Mus musculus Pdcl3, Phosducin-like protein 3 [Q8BVF2]

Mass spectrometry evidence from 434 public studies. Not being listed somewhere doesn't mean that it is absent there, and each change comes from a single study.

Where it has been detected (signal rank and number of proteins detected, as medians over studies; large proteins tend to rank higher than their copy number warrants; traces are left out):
renal proximal tubule cells	no. 460 of 2000 (1 study)
MutuDC cells	no. 870 of 6400 (1 study)
CGR8 cells	no. 910 of 6000 (1 study)
embryo head	no. 1200 of 7400 (1 study)
primary neurons	no. 1300 of 9200 (1 study)
hepatoma cells	no. 1300 of 8600 (1 study)
C2C12 cells	no. 1100 of 6100 (2 studies, 820 to 1400)
CLU177 cells	no. 980 of 4100 (1 study)
tenocytes	no. 1200 of 6200 (1 study)
spinal cord macrophages	no. 1400 of 8400 (1 study)
immortalized macrophages	no. 1100 of 4900 (1 study)
small cell lung cancer cells	no. 1200 of 5700 (1 study)
triceps brachii muscle	no. 740 of 2000 (1 study)
activated T cells	no. 790 of 2300 (1 study)
spinal cord stem cell cultures	no. 1500 of 7700 (1 study)
lung adenocarcinoma cells	no. 1300 of 5500 (1 study)
Hoxb8-derived macrophages	no. 1300 of 5100 (2 studies, 1100 to 1500)
Pfa1 embryonic fibroblasts	no. 770 of 1900 (1 study)
pericytes	no. 1200 of 5000 (1 study)
embryonic fibroblasts	no. 1300 of 5500 (23 studies, middle half 1100 to 1800)
BV-2 cells	no. 1400 of 6100 (4 studies, 1300 to 1500)
cytotoxic T cells	no. 1500 of 6600 (5 studies, 1100 to 1600)
neuroblastoma tumor	no. 1700 of 8200 (2 studies, 970 to 2500)
CD8+ T cells	no. 1600 of 6500 (14 studies, middle half 1400 to 2000)
B16 cells	no. 1500 of 5600 (1 study)
MPC3 cells	no. 1000 of 2500 (1 study)
GT1-7 cells	no. 1200 of 3700 (1 study)
neural stem cells	no. 1600 of 6000 (2 studies, 1300 to 1900)
natural killer cells	no. 1400 of 4600 (2 studies, 1300 to 1400)
macrophages	no. 1500 of 5500 (2 studies, 1200 to 1900)
pancreatic cancer cells	no. 1800 of 7100 (1 study)
thymus	no. 1900 of 7800 (3 studies, 1600 to 2300)
podocytes	no. 1800 of 7400 (1 study)
cardiac outflow tract	no. 1700 of 6200 (1 study)
T-cell blasts	no. 1400 of 4100 (1 study)
activated splenocytes	no. 1500 of 5000 (1 study)
superior mesenteric artery	no. 1000 of 2400 (1 study)
retinal progenitor cells	no. 1500 of 4700 (1 study)
spinal cord neural stem cells	no. 1600 of 5400 (1 study)
B16-F10 cells	no. 1900 of 7400 (1 study)
colon epithelial cells	no. 1800 of 6800 (3 studies, 1200 to 4300)
cultured microglia	no. 1800 of 7000 (1 study)
reticulocytes	no. 1100 of 2500 (1 study)
bEnd.3 cells	no. 1600 of 5300 (2 studies)
spleen T cells	no. 1300 of 3300 (1 study)
lung fibroblasts	no. 1900 of 7100 (1 study)
iKras PDAC cells	no. 1600 of 5100 (1 study)
activated B cells	no. 2000 of 7800 (2 studies, 1800 to 2100)
NIH-3T3 cells	no. 1600 of 4900 (5 studies, 1400 to 2400)
visceral adipose tissue	no. 2100 of 8700 (1 study)
lung neutrophils	no. 1500 of 4200 (1 study)
mammary tumor cells	no. 1200 of 2800 (2 studies, 1100 to 1300)
T cells	no. 1900 of 6800 (2 studies, 990 to 2800)
muscle-tendon junction	no. 1300 of 3400 (1 study)
LLC cells	no. 1700 of 5500 (1 study)
neural progenitor cells	no. 1600 of 4600 (2 studies, 1400 to 1800)
thoracic aorta	no. 2100 of 7900 (1 study)
fibroblasts	no. 1900 of 6400 (2 studies, 1800 to 2000)
Hepa 1-6 cells	no. 1900 of 6100 (2 studies, 1700 to 2100)
mast cells	no. 1900 of 6600 (1 study)
embryonic stem cells	no. 1700 of 5000 (24 studies, middle half 1400 to 2100)
pancreatic cancer organoids	no. 1700 of 5100 (1 study)
Th17 cells	no. 1700 of 4600 (2 studies)
Pfa1 cells	no. 1600 of 4100 (1 study)
bone marrow-derived macrophages	no. 2000 of 6200 (8 studies, middle half 1800 to 2100)
head	no. 1900 of 5800 (1 study)
peritoneal macrophages	no. 2100 of 6800 (1 study)
colon	no. 2200 of 7500 (5 studies, 1500 to 2700)
blood progenitor cells	no. 2300 of 8300 (1 study)
embryonic cerebral cortex	no. 2000 of 6200 (2 studies, 1900 to 2100)
skeletal muscle	no. 1600 of 3700 (10 studies, middle half 1300 to 1800)
neocortex	no. 1800 of 5100 (1 study)
somites	no. 2200 of 7500 (1 study)
bone marrow neutrophils	no. 1600 of 4000 (3 studies, 1100 to 2000)
Th2 cells	no. 2200 of 7200 (2 studies, 1200 to 3200)
CD4+ T cells	no. 2200 of 7100 (7 studies, 1400 to 3100)
peripheral nerve	no. 1400 of 2900 (1 study)
anterior presomitic mesoderm	no. 2300 of 7500 (1 study)
synovial fluid cells	no. 1500 of 3100 (1 study)
stomach	no. 2300 of 7700 (3 studies, 2200 to 2400)
glomeruli	no. 2600 of 9700 (1 study)
osteoclasts	no. 1500 of 3400 (1 study)
bone marrow	no. 2300 of 7600 (2 studies, 1900 to 2700)
soleus muscle	no. 1900 of 4900 (4 studies, 1700 to 2900)
NCU10K cells	no. 1600 of 3600 (1 study)
γδT17 cells	no. 2100 of 6100 (1 study)
intestine	no. 2300 of 7600 (3 studies, 1400 to 2300)
gastruloids	no. 1900 of 5000 (1 study)
mIMCD-3 cells	no. 1900 of 5100 (2 studies, 1200 to 2700)
subcutaneous adipose tissue	no. 2200 of 6200 (2 studies, 2100 to 2200)
spleen	no. 2400 of 7500 (9 studies, middle half 2100 to 2500)
quadriceps muscle	no. 1800 of 4200 (2 studies, 1500 to 2100)
MEF cells	no. 2000 of 5100 (1 study)
pluripotent stem cells	no. 2300 of 7000 (1 study)
calvarial osteoblasts	no. 1900 of 4800 (1 study)
E0771 cells	no. 2200 of 6000 (1 study)
MH22a cells	no. 2200 of 6300 (1 study)
peritoneal exudate cells	no. 2000 of 4700 (1 study)
B cells	no. 2300 of 6800 (2 studies, 2200 to 2400)
immortalized bone marrow-derived macrophages	no. 1900 of 4400 (5 studies, 1500 to 3800)
posterior presomitic mesoderm	no. 2500 of 7400 (1 study)
Ba/F3 cells	no. 1900 of 4300 (2 studies, 1800 to 1900)
morula	no. 1600 of 3300 (1 study)
microglia	no. 2300 of 6300 (7 studies, 1800 to 2600)
primary hepatocytes	no. 2100 of 4900 (2 studies, 1500 to 2600)
forearm bone	no. 2300 of 6400 (1 study)
cortical astrocytes	no. 2400 of 6500 (1 study)
splenic red pulp macrophages	no. 2400 of 6400 (1 study)
ovary	no. 2500 of 6900 (2 studies, 2300 to 2600)
activated CD4+ T cells	no. 2000 of 4600 (2 studies, 1900 to 2100)
C2C12 myotubes	no. 1800 of 3800 (3 studies, 810 to 2700)
blood plasma	no. 1500 of 2400 (1 study)
forebrain	no. 2600 of 7600 (1 study)
large intestine	no. 2600 of 7300 (1 study)
bone marrow monocytes	no. 1900 of 4100 (1 study)
Hoxb8 progenitor cells	no. 2100 of 4800 (1 study)
bone marrow-derived dendritic cells	no. 1700 of 3200 (1 study)
primary myoblasts	no. 2200 of 5000 (2 studies, 1700 to 2600)
naive CD8+ T cells	no. 2100 of 4700 (2 studies, 2000 to 2200)
preCFU-E bone marrow progenitors	no. 2000 of 4400 (1 study)
epididymal white adipose tissue	no. 2400 of 6200 (3 studies, 2400 to 3000)
kidney medullary cells	no. 2000 of 4200 (1 study)
Neuro-2a cells	no. 2600 of 7200 (2 studies, 2300 to 3000)
muscle	no. 1800 of 3500 (1 study)
aortic root	no. 1500 of 2400 (1 study)
peritoneal mast cells	no. 2100 of 4700 (1 study)
AML cells	no. 2400 of 5600 (1 study)
liver sinusoidal endothelial cells	no. 2600 of 6500 (1 study)
lens fiber cells	no. 1500 of 2300 (1 study)
lung	no. 2600 of 6500 (12 studies, middle half 2200 to 3200)
tendon	no. 1900 of 3600 (1 study)
small intestine	no. 2700 of 6900 (1 study)
gastrocnemius muscle	no. 2000 of 3800 (4 studies, 1800 to 2300)
preMegE bone marrow progenitors	no. 2100 of 4200 (1 study)
jejunum	no. 2400 of 5400 (3 studies, 2200 to 3300)
blood basophils	no. 2000 of 3700 (1 study)
N9 microglia	no. 2600 of 6300 (1 study)
aorta	no. 2100 of 4000 (4 studies, 1200 to 2300)
preosteoclasts	no. 2400 of 5600 (1 study)
ML-1 cells	no. 2700 of 7000 (1 study)
intestinal organoids	no. 2400 of 5300 (2 studies, 2200 to 2500)
colon epithelium (Mus musculus with Citrobacter rodentium)	no. 2600 of 6300 (1 study)
blastocyst	no. 2100 of 4200 (1 study)
cancer-associated fibroblasts	no. 2500 of 5500 (1 study)
heart left ventricle	no. 2300 of 4600 (2 studies, 2100 to 2500)
BMA3.1A7 cells	no. 2500 of 5500 (1 study)
saliva	no. 1700 of 2700 (1 study)
marginal zone B cells	no. 2300 of 4900 (1 study)
splenic marginal zone B cells	no. 2300 of 4900 (1 study)
RAW264.7 cells (Mus musculus with Streptococcus suis)	no. 1800 of 2800 (1 study)
pelvis	no. 2600 of 6100 (1 study)
cortex	no. 2800 of 6700 (1 study)
naive CD4+ T cells	no. 2100 of 3800 (3 studies, 1800 to 2600)
femur	no. 2700 of 6200 (1 study)
adipose tissue	no. 2800 of 6500 (1 study)
rectus femoris muscle	no. 1800 of 2700 (1 study)
AML12 cells	no. 2200 of 4100 (3 studies, 2100 to 2200)
testis	no. 3300 of 8900 (2 studies, 3100 to 3600)
hematopoietic progenitor cells	no. 2900 of 6600 (1 study)
gonadal white adipocytes	no. 3100 of 7600 (1 study)
back skin	no. 2100 of 3600 (1 study)
pancreatic epithelial cells	no. 2600 of 5400 (1 study)
IMG microglial cells	no. 3200 of 7700 (2 studies, 2700 to 3600)
cortical neurons	no. 2800 of 6000 (5 studies, 2100 to 3400)
nucleus accumbens	no. 2600 of 5400 (1 study)
granulosa cells	no. 2100 of 3200 (1 study)
pancreas	no. 3100 of 7400 (2 studies, 2800 to 3400)
heart	no. 2500 of 4800 (14 studies, middle half 1800 to 2800)
NSC-34 cells	no. 2900 of 6300 (1 study)
diaphragm	no. 2900 of 6100 (1 study)
intestinal epithelial cells	no. 3100 of 7300 (1 study)
embryo	no. 2700 of 5400 (2 studies, 1900 to 3500)
cortical thymic epithelial cells	no. 2000 of 2900 (1 study)
J774A.1 cells	no. 2900 of 5900 (1 study)
cortical neurons (Mus musculus with West Nile virus)	no. 2600 of 4800 (1 study)
spleen B cells	no. 2900 of 5900 (2 studies, 2400 to 3400)
RAW264.7 cells	no. 2700 of 5100 (4 studies, 870 to 3700)
sciatic nerve	no. 2900 of 5800 (4 studies, 1200 to 4000)
hepatocytes	no. 3100 of 6600 (3 studies, 1600 to 4400)
calvaria	no. 2600 of 4600 (1 study)
gastric epithelial cells	no. 2600 of 4400 (1 study)
brown adipose tissue	no. 2900 of 5300 (6 studies, 2000 to 3800)
cecum	no. 2600 of 4200 (1 study)
subcutaneous white adipose tissue	no. 3100 of 6100 (3 studies, 2600 to 3300)
kidney glomerulus	no. 3700 of 8800 (1 study)
gonadal adipose tissue	no. 3200 of 6400 (1 study)
muscle stem cells	no. 3100 of 5900 (2 studies, 2800 to 3300)
Hoxb8-derived neutrophils	no. 2500 of 3900 (1 study)
LM3 cells	no. 3000 of 5800 (1 study)
bone marrow inflammatory monocytes	no. 3300 of 6700 (1 study)
alveolar macrophages	no. 2600 of 4000 (1 study)
bone marrow pro/pre-B cells	no. 2600 of 4200 (1 study)
ileum	no. 3200 of 6100 (1 study)
glomerulus	no. 3000 of 5100 (4 studies, 2400 to 3100)
lymph node T cells	no. 3500 of 7000 (1 study)
distal colon	no. 3200 of 6000 (1 study)
brain endothelial cells	no. 3100 of 5500 (3 studies, 1600 to 3300)
skin fibroblasts	no. 3000 of 5400 (1 study)
right ventricle	no. 2900 of 4900 (3 studies, 2700 to 3100)
inhibitory forebrain neurons	no. 2600 of 3800 (1 study)
reprogrammed hepatocytes	no. 2600 of 3800 (1 study)
lineage-negative bone marrow cells	no. 2700 of 4000 (1 study)
lung tumor	no. 3000 of 5000 (2 studies, 2900 to 3100)
hippocampal neurons	no. 3600 of 7300 (2 studies, 2900 to 4400)
colon (Mus musculus with Citrobacter rodentium)	no. 2900 of 4700 (1 study)
liver	no. 3300 of 6000 (34 studies, middle half 2800 to 3700)
spermatogonia	no. 3700 of 7300 (1 study)
paw skin	no. 3600 of 6900 (2 studies, 2800 to 4400)
left atrium	no. 3200 of 5500 (1 study)
midbrain	no. 3100 of 5100 (1 study)
dorsal root ganglion	no. 3900 of 7900 (3 studies, 2900 to 4600)
left ventricle	no. 3100 of 4900 (4 studies, 2500 to 3300)
proximal colon	no. 3400 of 5900 (1 study)
thalamus	no. 4200 of 8800 (1 study)
kidney	no. 3700 of 6700 (10 studies, middle half 3100 to 4200)
cerebral cortex	no. 3900 of 7000 (3 studies, 3900 to 4500)
retina	no. 3800 of 6700 (4 studies, 3600 to 4800)
brain	no. 3900 of 6900 (12 studies, middle half 3000 to 4600)
right atrium	no. 3500 of 5500 (1 study)
hippocampus	no. 4000 of 6700 (10 studies, middle half 3300 to 4400)
blood myeloid cells	no. 3800 of 6000 (1 study)
striatum	no. 4200 of 7200 (4 studies, 3100 to 5300)
cerebellum	no. 4000 of 6600 (5 studies, 3600 to 4500)
astrocytes	no. 3900 of 6200 (1 study)
hypothalamus	no. 4100 of 6300 (1 study)
spermatocytes	no. 4400 of 7000 (1 study)
kidney tubules	no. 4400 of 6600 (1 study)

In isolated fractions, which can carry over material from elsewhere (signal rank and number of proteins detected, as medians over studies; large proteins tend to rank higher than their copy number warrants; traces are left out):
C2C12 cells, cytoplasm	no. 660 of 6900 (1 study)
T-cell blasts, exosomes	no. 620 of 3100 (1 study)
embryonic fibroblasts, cytoplasm	no. 530 of 2000 (1 study)
brain microvessels, microvascular fragments	no. 1300 of 9100 (1 study)
hepatic stellate cells, cytosol	no. 760 of 3100 (1 study)
bone marrow neutrophils, neutrophil extracellular traps	no. 1100 of 4600 (1 study)
E0771 LM2 cells, plasma membrane	no. 940 of 3300 (1 study)
lung, nuclear extract	no. 1400 of 7400 (1 study)
kidney, nuclear extract	no. 1400 of 7200 (1 study)
embryonic fibroblasts, membranes	no. 1000 of 3700 (1 study)
small intestinal epithelial cells, cytosol	no. 1200 of 4900 (1 study)
bone marrow, cytoplasm	no. 1500 of 7300 (1 study)
bone marrow neutrophils, neutrophil extracellular traps (Mus musculus with SFTS virus)	no. 1200 of 4200 (1 study)
gonadal white adipocytes, culture medium	no. 1600 of 6900 (1 study)
embryonic stem cells, chromatin	no. 2000 of 7900 (1 study)
hippocampus, cytosol	no. 2000 of 7800 (1 study)
cerebral cortex, cytosol	no. 2200 of 8200 (1 study)

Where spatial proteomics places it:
cytosol	E14TG2a cells

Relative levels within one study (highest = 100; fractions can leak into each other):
BV-2 cells 100, cultured microglia 67, microglia 38
kidney 100, liver 78, brain 57
skeletal muscle 100, bone marrow 84, stomach 68, spleen 62, down to liver 25
fractions of neural stem cells: cytosol 100, whole 78, nucleus 31

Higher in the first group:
LPS + IL-4 stimulation vs naive [primary B cells from mouse lymph nodes, activated in culture]: 1.8-fold (n=3)
activated vs naive [primary B cells from mouse lymph nodes]: 2.1-fold (n=3)
LPS and IL-4 (24 h) vs naive [CD19+ B cells sorted from lymph nodes of adult C57BL/6 mice]: 1.7-fold (n=3)
anti-CD40 (40 h) vs naive [B cells purified from lymph nodes of adult C57BL/6 mice]: 1.8-fold (n=3)
anti-IgM (40 h) vs naive [B cells purified from lymph nodes of adult C57BL/6 mice]: 2.6-fold (n=3)
anti-IgM + anti-CD40 (40 h) vs naive [B cells purified from lymph nodes of adult C57BL/6 mice]: 2.6-fold (n=3)
anti-IgM + anti-CD40 + IL-4 (40 h) vs naive [B cells purified from lymph nodes of adult C57BL/6 mice]: 2.3-fold (n=3)
anti-IgM + IL-4 (40 h) vs naive [B cells purified from lymph nodes of adult C57BL/6 mice]: 1.6-fold (n=3)
blastocyst vs full-grown oocyte [blastocysts from C57BL/6J female x PWK/PhJ male mice, cultured in vitro from 8-cell embryos vs full-grown oocytes of C57BL/6J female mice]: quantified only in Blastocyst (n=2)
Ant2 knockout vs wild type [CD8 T cells from spleen of mice]: quantified only in Ant2 knockout (n=5)
Beng50 vs untreated, wild-type cells [cultured mouse cells with wild-type ZNG1]: 1.5-fold (n=4)
serum/LIF steady state vs 2iL ground state [mouse E14Tg2a embryonic stem cells]: 1.6-fold (n=3)
2iL to serum/LIF for 7 days vs 2iL [mouse E14Tg2a embryonic stem cells]: 1.7-fold (n=3)
medium from Atg7 knockout adipocytes vs medium from wild type adipocytes, both on high-fat diet [medium conditioned for 24 h by gonadal white adipose tissue adipocytes from high-fat-diet-fed mice]: 1.7-fold (n=4)
heterozygous Chchd10 mutant knock-in vs wild type [heart tissue of mice]: 2-fold (n=4)
Lrrc58 siRNA B vs scramble siRNA [primary hepatocytes isolated from mouse liver, cultured]: 1.4-fold (n=5)
advanced NASH (fibrotic) vs normal [liver of mice]: 2.5-fold (n=8)
IL-4 and IL-33 vs untreated [cultured primary mouse mast cells]: 1.5-fold (n=4)
24 h activation with anti-CD3/CD28 vs resting, young mice [naive CD4+ T cells purified from spleens of mice]: 1.5-fold (n=3)

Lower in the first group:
trametinib plus nintedanib (3 days) vs untreated [secreted proteins in concentrated culture supernatant of mouse 9091 pancreatic cancer cells]: 2.1-fold (n=3)
trametinib plus nintedanib (7 days) vs untreated [secreted proteins in concentrated culture supernatant of mouse 9091 pancreatic cancer cells]: 2-fold (n=3)
smooth muscle Srf knockout vs Cre-negative control [whole aorta of Srf-floxed mice treated with tamoxifen]: 1.6-fold (n=6)
4 weeks vs 1 week of age [brain of C57BL/6J mice]: 2.6-fold (n=9)
CRM12 C. rodentium-attached cells (6 dpi) vs uninfected [EpCAM+ colonic epithelial cells sorted from distal colon of C57BL/6 mice]: 1.5-fold (n=3)
CYLD-deficient vs wild-type, day 3 of reprogramming [mouse embryonic fibroblasts and early iPSC colonies during reprogramming with Yamanaka factors]: 1.7-fold (n=3)
CYLD-deficient vs wild-type, day 4 of reprogramming [mouse embryonic fibroblasts and early iPSC colonies during reprogramming with Yamanaka factors]: 1.8-fold (n=3)
Dmxl1 and Dmxl2 double knockout vs control sgRNA [conditioned Opti-MEM medium (secretome) of doxycycline-induced Cas9 mouse embryonic fibroblasts]: 3.9-fold (n=5)
postnatal day 1 vs embryonic day 15.5, wild type [whole lenses of postnatal day 1 C57BL/6J mice vs whole lenses of embryonic day 15.5 C57BL/6J mice]: 1.3-fold (n=3)
osmotic stress (sucrose 450 mosm/L, 24 h) vs control medium, both mock transfected [mouse embryonic fibroblast (MEF) cells]: 1.5-fold (n=5)
zygotene vs leptotene spermatocytes [sorted male germ cells from mouse testis]: 2.3-fold (n=3)
exercise training vs sedentary [triceps muscle of mice]: 1.9-fold (n=5)

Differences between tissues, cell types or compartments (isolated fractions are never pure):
kidney vs brain [Mus musculus]: 1.7-fold higher (n=2)
kidney vs liver, ZT4 [Mus musculus nuclear extract]: 1.8-fold higher (n=3)
kidney vs liver, ZT7 [Mus musculus nuclear extract]: 1.7-fold higher (n=3)
liver vs brain [Mus musculus]: 1.4-fold higher (n=2)
lung vs liver, ZT7 [Mus musculus nuclear extract]: 1.7-fold higher (n=3)
nucleus vs whole cell input [mouse neural stem cells]: 2.5-fold lower (n=4)
nucleus vs cytosol [mouse neural stem cells]: 3.2-fold lower (n=4)
pDC vs cDC1 [Mus musculus]: 1.9-fold lower (n=4)
TIS vs parental cell lysate [Mus musculus T-cell blasts]: 3.4-fold lower (n=3)
exosomes vs parental cell lysate [Mus musculus T-cell blasts]: 6.1-fold higher (n=3)
TIS vs parental cell lysate [Mus musculus T-cell blasts]: 55-fold lower (n=3)

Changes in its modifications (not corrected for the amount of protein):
S44 phosphorylation (Q8BVF2): Ybx1 shRNA knockdown vs non-targeting shRNA [mouse Ba/F3 pro-B cells expressing JAK2 V617F]: 1.9-fold higher (n=4)
S65 phosphorylation (Q8BVF2): day 3 vs day 1 after plating, Erk1 R84H [mouse NIH3T3 cell clones stably expressing human Erk1]: 4.8-fold higher (n=3)